## TG 57:1

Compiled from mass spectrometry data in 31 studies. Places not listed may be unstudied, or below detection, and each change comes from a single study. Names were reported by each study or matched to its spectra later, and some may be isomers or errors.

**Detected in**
- blood plasma (Homo sapiens) [9 studies]
- blood plasma (Rattus norvegicus) [3 studies]
- blood serum (Homo sapiens) [2 studies]
- sciatic nerve (Mus musculus) [2 studies]
- liver (Mus musculus) [2 studies]
- blood plasma (Canis lupus familiaris) [1 study]
- subcutaneous adipose tissue (Homo sapiens) [1 study]
- K562 cells (Homo sapiens) [1 study]
- 22Rv1 cells (Homo sapiens) [1 study]
- Hep3B cells (Homo sapiens) [1 study]
- dorsal root ganglion (Mus musculus) [1 study]
- blood plasma (Mus musculus) [1 study]
- epididymal adipose tissue (Mus musculus) [1 study]
- kidney (Mus musculus) [1 study]
- lung airways (Mus musculus) [1 study]
- heart (Mus musculus) [1 study]
- inguinal adipose tissue (Mus musculus) [1 study]
- perigonadal adipose tissue (Mus musculus) [1 study]
- distal colon (Rattus norvegicus) [1 study]
- colon (Rattus norvegicus) [1 study]
- intestinal neoplasm (Rattus norvegicus) [1 study]
- blood serum (Rattus norvegicus) [1 study]
- hippocampus (Rattus norvegicus) [1 study]
- kidney (Rattus norvegicus) [1 study]
- lung (Rattus norvegicus) [1 study]

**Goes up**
- blood plasma of healthy adults in a meal-challenge crossover study | 2 h after GLA-rich meal vs fasting baseline | 2-fold (n=22)
- blood plasma of healthy adults in a meal-challenge crossover study | 2 h after control fat meal vs fasting baseline | 3.1-fold (n=20)
- blood plasma of healthy adults | 2 h vs 0 h after control fat meal | 2.8-fold (n=20)
- blood plasma of healthy adults | 4 h vs 0 h after control fat meal | 2.7-fold (n=20)
- blood plasma of healthy adult humans | 2 h vs 0 h after control fat meal | 6.3-fold (n=20)
- blood plasma of healthy adult humans | 4 h vs 0 h after control fat meal | 5.1-fold (n=20)
- blood plasma of healthy adult humans | 2 h vs 0 h after gamma-linolenic acid fat meal | 3.6-fold (n=22)
- blood plasma of rats fed a low-fat control diet | after meal vs before meal, control low-fat diet | 1.9-fold (n=10)
- blood plasma of rats fed a high-fat diet | after meal vs before meal, high-fat diet | 1.6-fold (n=10)
- sciatic nerve of mice | db/db diabetic vs db/m control | 3.1-fold (n=10)

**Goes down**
- plasma of obese postmenopausal breast cancer survivors on the Ornish diet weight-loss program | 6 months vs baseline on the Ornish diet | 2.7-fold (n=10)
- blood plasma of male C57BL/6 mice | diet reversal to 10% fat vs continued high-fat diet, both with streptozotocin, at 24 weeks | 2.7-fold (n=9)
- serum of adult male and female Sprague-Dawley rats | repeated closed-head impacts vs sham, 4 h after | 2.4-fold (n=11)
- microdissected lung airways of adult male BALB/c mice | house dust mite sensitization vs saline, filtered air | 1.6-fold (n=8)